# ADHFE1 alcohol dehydrogenase, iron containing, 1, Equus caballus

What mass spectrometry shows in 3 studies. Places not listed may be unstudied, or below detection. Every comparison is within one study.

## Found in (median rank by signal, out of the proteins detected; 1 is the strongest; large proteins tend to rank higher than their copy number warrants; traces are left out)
left atrium [no. 350 of 3100 (3 studies, 330 to 740)]
left ventricle [no. 500 of 3600 (2 studies, 300 to 700)]
right atrium [no. 580 of 3900 (2 studies, 330 to 840)]
right ventricle [no. 680 of 4600 (1 study)]